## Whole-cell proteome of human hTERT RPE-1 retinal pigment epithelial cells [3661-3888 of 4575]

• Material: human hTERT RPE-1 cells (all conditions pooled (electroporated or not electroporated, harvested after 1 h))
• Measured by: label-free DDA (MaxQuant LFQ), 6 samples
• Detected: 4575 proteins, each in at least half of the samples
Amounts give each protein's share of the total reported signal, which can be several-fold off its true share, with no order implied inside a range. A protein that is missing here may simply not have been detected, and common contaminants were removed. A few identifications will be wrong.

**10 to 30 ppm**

| gene | name |
| --- | --- |
| ACAP2 | Arf-GAP with coiled-coil, ANK repeat and PH domain-containing protein 2 |
| ACSL1 | Long-chain-fatty-acid--CoA ligase 1 |
| ADGRL4 | Adhesion G protein-coupled receptor L4 |
| AGRN | Agrin |
| AKAP11 | A-kinase anchor protein 11 |
| AKAP8L | A-kinase anchor protein 8-like |
| ALG13 | UDP-N-acetylglucosamine transferase subunit ALG13 |
| APOOL | MICOS complex subunit MIC27 |
| ARAF | Serine/threonine-protein kinase A-Raf |
| BNIP3L | BCL2/adenovirus E1B 19 kDa protein-interacting protein 3-like |
| C8orf33 | UPF0488 protein C8orf33 |
| CCDC43 | Coiled-coil domain-containing protein 43 |
| CCDC93 | Coiled-coil domain-containing protein 93 |
| CCND1 | G1/S-specific cyclin-D1 |
| CCNDBP1 | Cyclin-D1-binding protein 1 |
| CDCA8 | Borealin |
| CDIPT | CDP-diacylglycerol--inositol 3-phosphatidyltransferase |
| CHAF1B | Chromatin assembly factor 1 subunit B |
| CHMP1B | Charged multivesicular body protein 1b |
| CNTNAP3/CNTNAP3B | Contactin-associated protein-like 3 |
| COMMD2 | COMM domain-containing protein 2 |
| CPT2 | Carnitine O-palmitoyltransferase 2, mitochondrial |
| CTCF | Transcriptional repressor CTCF |
| CTPS2 | CTP synthase 2 |
| DCAF7 | DDB1- and CUL4-associated factor 7 |
| DCTN5 | Dynactin subunit 5 |
| DLG5 | Disks large homolog 5 |
| DNAJC2 | DnaJ homolog subfamily C member 2 |
| DPP7 | Dipeptidyl peptidase 2 |
| ELMO2 | Engulfment and cell motility protein 2 |
| EMC10 | ER membrane protein complex subunit 10 |
| EXOC6 | Exocyst complex component 6 |
| FBXL18 | F-box/LRR-repeat protein 18 |
| FKBP14 | Peptidyl-prolyl cis-trans isomerase FKBP14 |
| GEMIN2 | Gem-associated protein 2 |
| GFPT2 | Glutamine--fructose-6-phosphate aminotransferase [isomerizing] 2 |
| GLMN | Glomulin |
| GSK3A | Glycogen synthase kinase-3 alpha |
| GTF3C1 | General transcription factor 3C polypeptide 1 |
| GTF3C4 | General transcription factor 3C polypeptide 4 |
| H2AC20/H2AC18 | Histone H2A type 2-C |
| H6PD | GDH/6PGL endoplasmic bifunctional protein |
| HMMR | Hyaluronan mediated motility receptor |
| IMP4 | U3 small nucleolar ribonucleoprotein protein IMP4 |
| IRAK1 | Interleukin-1 receptor-associated kinase 1 |
| ISG15 | Ubiquitin-like protein ISG15 |
| ITGA4 | Integrin alpha-4 |
| KNSTRN | Small kinetochore-associated protein |
| LIG3 | DNA ligase 3 |
| LMCD1 | LIM and cysteine-rich domains protein 1 |
| LRRC8A | Volume-regulated anion channel subunit LRRC8A |
| MACIR | Macrophage immunometabolism regulator |
| MAN1B1 | Endoplasmic reticulum mannosyl-oligosaccharide 1,2-alpha-mannosidase |
| MICU2 | Calcium uptake protein 2, mitochondrial |
| MIER1 | Mesoderm induction early response protein 1 |
| MSI2 | RNA-binding protein Musashi homolog 2 |
| MTG1 | Mitochondrial ribosome-associated GTPase 1 |
| MTPAP | Poly(A) RNA polymerase, mitochondrial |
| MTRES1 | Mitochondrial transcription rescue factor 1 |
| NDRG1 | Protein NDRG1 |
| NELFCD | Negative elongation factor C/D |
| NHEJ1 | Non-homologous end-joining factor 1 |
| NME7 | Nucleoside diphosphate kinase homolog 7 |
| NOP9 | Nucleolar protein 9 |
| OS9 | Protein OS-9 |
| PDE4DIP | Myomegalin |
| PGM5 | Phosphoglucomutase-like protein 5 |
| PHIP | PH-interacting protein |
| PHLDB2 | Pleckstrin homology-like domain family B member 2 |
| PMS1 | PMS1 protein homolog 1 |
| POFUT2 | GDP-fucose protein O-fucosyltransferase 2 |
| PPFIA1 | Liprin-alpha-1 |
| PPP2R5E | Serine/threonine-protein phosphatase 2A 56 kDa regulatory subunit epsilon isoform |
| PRMT3 | Protein arginine N-methyltransferase 3 |
| PRNP | Major prion protein |
| QSOX1 | Sulfhydryl oxidase 1 |
| RAB2B | Ras-related protein Rab-2B |
| RB1CC1 | RB1-inducible coiled-coil protein 1 |
| ROMO1 | Reactive oxygen species modulator 1 |
| RPS19BP1 | Active regulator of SIRT1 |
| RPUSD2 | Pseudouridylate synthase RPUSD2 |
| SCLY | Selenocysteine lyase |
| SELENOH | Selenoprotein H |
| SENP3 | Sentrin-specific protease 3 |
| SEPTIN6 | Septin-6 |
| SERPINE2 | Glia-derived nexin |
| SHCBP1 | SHC SH2 domain-binding protein 1 |
| SMARCA2 | SWI/SNF-related matrix-associated actin-dependent regulator of chromatin subfamily A member 2 |
| SNX15 | Sorting nexin-15 |
| SPTLC2 | Serine palmitoyltransferase 2 |
| STX6 | Syntaxin-6 |
| SYNE2 | Nesprin-2 |
| THOC7 | THO complex subunit 7 |
| TIMM21 | Mitochondrial import inner membrane translocase subunit Tim21 |
| TOM1L2 | TOM1-like protein 2 |
| TRADD | Tumor necrosis factor receptor type 1-associated DEATH domain protein |
| TRAPPC1 | Trafficking protein particle complex subunit 1 |
| TRIP4 | Activating signal cointegrator 1 |
| TRMU | Mitochondrial tRNA-specific 2-thiouridylase 1 |
| TSEN34 | tRNA-splicing endonuclease subunit Sen34 |
| TUSC3 | Dolichyl-diphosphooligosaccharide--protein glycosyltransferase subunit TUSC3 |
| TXNRD2 | Thioredoxin reductase 2, mitochondrial |
| UBE2Q1 | Ubiquitin-conjugating enzyme E2 Q1 |
| UTP6 | U3 small nucleolar RNA-associated protein 6 homolog |
| VPS13C | Intermembrane lipid transfer protein VPS13C |
| VTI1A | Vesicle transport through interaction with t-SNAREs homolog 1A |
| WDR33 | pre-mRNA 3' end processing protein WDR33 |
| WDR46 | WD repeat-containing protein 46 |
| WTAP | Pre-mRNA-splicing regulator WTAP |
| XAB2 | Pre-mRNA-splicing factor SYF1 |
| ZC2HC1A | Zinc finger C2HC domain-containing protein 1A |
| ZC3H13 | Zinc finger CCCH domain-containing protein 13 |
| ZNF428 | Zinc finger protein 428 |
| ZNF622 | Cytoplasmic 60S subunit biogenesis factor ZNF622 |

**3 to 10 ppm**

| gene | protein name |
| --- | --- |
| ACOT8 | Acyl-coenzyme A thioesterase 8 |
| ALDH4A1 | Delta-1-pyrroline-5-carboxylate dehydrogenase, mitochondrial |
| ANKRD13A | Ankyrin repeat domain-containing protein 13A |
| ARMCX1 | Armadillo repeat-containing X-linked protein 1 |
| ARMCX3 | Armadillo repeat-containing X-linked protein 3 |
| ASAP1 | Arf-GAP with SH3 domain, ANK repeat and PH domain-containing protein 1 |
| ASMTL | Probable bifunctional dTTP/UTP pyrophosphatase/methyltransferase protein |
| ATRX | Transcriptional regulator ATRX |
| AVEN | Cell death regulator Aven |
| BCKDHB | 2-oxoisovalerate dehydrogenase subunit beta, mitochondrial |
| BORCS5 | BLOC-1-related complex subunit 5 |
| BRAT1 | Integrator complex assembly factor BRAT1 |
| BRI3BP | BRI3-binding protein |
| C15orf40 | UPF0235 protein C15orf40 |
| CAMSAP2 | Calmodulin-regulated spectrin-associated protein 2 |
| CASP7 | Caspase-7 |
| CD274 | Programmed cell death 1 ligand 1 |
| CDC23 | Cell division cycle protein 23 homolog |
| CDC42BPA | Serine/threonine-protein kinase MRCK alpha |
| CIT | Citron Rho-interacting kinase |
| CLASP2 | CLIP-associating protein 2 |
| CNOT6L/CNOT6 | CCR4-NOT transcription complex subunit 6-like |
| COQ9 | Ubiquinone biosynthesis protein COQ9, mitochondrial |
| CORO2B | Coronin-2B |
| CRLF3 | Cytokine receptor-like factor 3 |
| DDX51 | ATP-dependent RNA helicase DDX51 |
| DENND4C | DENN domain-containing protein 4C |
| DIAPH2 | Protein diaphanous homolog 2 |
| DPAGT1 | UDP-N-acetylglucosamine--dolichyl-phosphate N-acetylglucosaminephosphotransferase |
| EED | Polycomb protein EED |
| EMC3 | ER membrane protein complex subunit 3 |
| EML1 | Echinoderm microtubule-associated protein-like 1 |
| ERI1 | 3'-5' exoribonuclease 1 |
| FAM111B | Serine protease FAM111B |
| FAM234A | Protein FAM234A |
| FHL3 | Four and a half LIM domains protein 3 |
| FOSB | Protein FosB |
| FTL | Ferritin light chain |
| GALNT10 | Polypeptide N-acetylgalactosaminyltransferase 10 |
| GGCX | Vitamin K-dependent gamma-carboxylase |
| GNPAT | Dihydroxyacetone phosphate acyltransferase |
| GNPDA2 | Glucosamine-6-phosphate deaminase 2 |
| GPALPP1 | GPALPP motifs-containing protein 1 |
| GPD1L | Glycerol-3-phosphate dehydrogenase 1-like protein |
| GSKIP | GSK3B-interacting protein |
| ID1 | DNA-binding protein inhibitor ID-1 |
| IFI35 | Interferon-induced 35 kDa protein |
| ISCA2 | Iron-sulfur cluster assembly 2 homolog, mitochondrial |
| JAK1 | Tyrosine-protein kinase JAK1 |
| KIAA1143 | Uncharacterized protein KIAA1143 |
| LMAN2L | VIP36-like protein |
| LRRC8E | Volume-regulated anion channel subunit LRRC8E |
| LSM14B | Protein LSM14 homolog B |
| MBD2 | Methyl-CpG-binding domain protein 2 |
| MDN1 | Midasin |
| MOCS2 | Molybdopterin synthase catalytic subunit |
| MTCL1 | Microtubule cross-linking factor 1 |
| MTIF3 | Translation initiation factor IF-3, mitochondrial |
| MTOR | Serine/threonine-protein kinase mTOR |
| MVD | Diphosphomevalonate decarboxylase |
| NAT14 | Probable N-acetyltransferase 14 |
| NDUFAF1 | Complex I intermediate-associated protein 30, mitochondrial |
| NELFE | Negative elongation factor E |
| NFYA | Nuclear transcription factor Y subunit alpha |
| NMRAL1 | NmrA-like family domain-containing protein 1 |
| NSD2 | Histone-lysine N-methyltransferase NSD2 |
| PAK1IP1 | p21-activated protein kinase-interacting protein 1 |
| PDE1C | Dual specificity calcium/calmodulin-dependent 3',5'-cyclic nucleotide phosphodiesterase 1C |
| PDPK1/PDPK2P | 3-phosphoinositide-dependent protein kinase 1 |
| PIEZO1 | Piezo-type mechanosensitive ion channel component 1 |
| PLA2G15 | Lysosomal phospholipase A and acyltransferase |
| PLEKHA2 | Pleckstrin homology domain-containing family A member 2 |
| POGZ | Pogo transposable element with ZNF domain |
| PPCS | Phosphopantothenate--cysteine ligase |
| PPIC | Peptidyl-prolyl cis-trans isomerase C |
| PPIL2 | RING-type E3 ubiquitin-protein ligase PPIL2 |
| PPP4R3A | Serine/threonine-protein phosphatase 4 regulatory subunit 3A |
| PRKD2 | Serine/threonine-protein kinase D2 |
| PTPRJ | Receptor-type tyrosine-protein phosphatase eta |
| RANBP9 | Ran-binding protein 9 |
| RIPK2 | Receptor-interacting serine/threonine-protein kinase 2 |
| RWDD4 | RWD domain-containing protein 4 |
| RXRB | Retinoic acid receptor RXR-beta |
| SCAF8 | SR-related and CTD-associated factor 8 |
| SEC11C | Signal peptidase complex catalytic subunit SEC11C |
| SIX4 | Homeobox protein SIX4 |
| SMG9 | Nonsense-mediated mRNA decay factor SMG9 |
| SRA1 | Steroid receptor RNA activator 1 |
| STBD1 | Starch-binding domain-containing protein 1 |
| STK38 | Serine/threonine-protein kinase 38 |
| SUGP1 | SURP and G-patch domain-containing protein 1 |
| SUZ12 | Polycomb protein SUZ12 |
| SYNE1 | Nesprin-1 |
| TAP1 | Antigen peptide transporter 1 |
| TASOR | Protein TASOR |
| TBC1D10B | TBC1 domain family member 10B |
| TIMM29 | Mitochondrial import inner membrane translocase subunit Tim29 |
| TMEM192 | Transmembrane protein 192 |
| TNXB | Tenascin-X |
| TRAPPC9 | Trafficking protein particle complex subunit 9 |
| TRMT1 | tRNA (guanine(26)-N(2))-dimethyltransferase |
| TSPAN14 | Tetraspanin-14 |
| TTC4 | Tetratricopeptide repeat protein 4 |
| UBR1 | E3 ubiquitin-protein ligase UBR1 |
| UBR5 | E3 ubiquitin-protein ligase UBR5 |
| UNC119B | Protein unc-119 homolog B |
| VMA22 | Vacuolar ATPase assembly protein VMA22 |
| VPS53 | Vacuolar protein sorting-associated protein 53 homolog |
| WDR37 | WD repeat-containing protein 37 |
| WDR54 | WD repeat-containing protein 54 |
| WIZ | Protein Wiz |
| ZDHHC13 | Palmitoyltransferase ZDHHC13 |
| ZNF330 | Zinc finger protein 330 |
| ZNHIT2 | Zinc finger HIT domain-containing protein 2 |